# SS18-like protein 2 (Ss18l2) in Mus musculus

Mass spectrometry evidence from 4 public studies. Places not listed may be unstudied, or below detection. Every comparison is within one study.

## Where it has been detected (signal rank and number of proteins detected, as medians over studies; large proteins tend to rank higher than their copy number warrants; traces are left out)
CD4+ T cells  #4100 of 6100 (1 study)
glomeruli  #5800 of 9700 (1 study)
CD8+ T cells  #5400 of 7900 (1 study)

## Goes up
sorted male germ cells from mouse testis | zygotene vs leptotene spermatocytes | quantified only in Zygotene (n=3)